Amino acids and polyamines in mouse bone marrow-derived macrophages 18 h after engulfing live E. coli, positive-mode LC-MS

Wild-type mouse bone marrow-derived macrophages took up live, thymidine-dependent E. coli that had been grown on uniformly 13C-labelled glucose. The cells were harvested 18 hours later. Degraded bacteria can supply amino acids and carbon to the macrophage. Extracts of washed cell pellets were measured by reversed-phase LC-MS in positive ion mode.

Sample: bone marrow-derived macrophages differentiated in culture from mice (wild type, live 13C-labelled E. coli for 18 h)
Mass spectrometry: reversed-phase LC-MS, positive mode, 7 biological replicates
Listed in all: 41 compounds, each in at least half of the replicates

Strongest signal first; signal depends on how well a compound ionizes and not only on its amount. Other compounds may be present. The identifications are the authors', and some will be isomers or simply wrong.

1. Creatine
2. Spermidine
3. Nicotinamide
4. Glutamic acid
5. Adenosine
6. Valine
7. Proline
8. Adenine
9. Citrulline
10. Cysteine
11. Putrescine
12. Alanine
13. Glutamine
14. Acetylcholine
15. Picolinic acid
16. Tryptophan
17. Cadaverine
18. gamma-Glutamylcysteine
19. Histidine
20. CAR 2:0
21. Asparagine
22. Allantoic acid
23. Indole-3-acetic acid
24. Homocysteine
25. Cysteinylglycine
26. Guanidoacetic acid
27. gamma-Glutamylalanine
28. Anthranilic acid
29. Methionine sulfoxide
30. CAR 4:0
31. gamma-Glutamyl-gamma-aminobutyric acid
32. NAD+
33. gamma-Glutamylputrescine
34. S-Adenosylmethionine
35. 4-Acetamidobutanoic acid
36. CAR 3:0
37. 5-Hydroxyisouric acid
38. N-Formylkynurenine — seen in 6 of 7
39. Kynurenine
40. gamma-Glutamylglutamine — seen in 6 of 7
41. N-Acetylcitrulline — seen in 6 of 7

Creatine, spermidine, nicotinamide, glutamate, adenosine, valine and proline lead the list. Cadaverine is detected; this diamine is typically made by bacteria through lysine decarboxylation.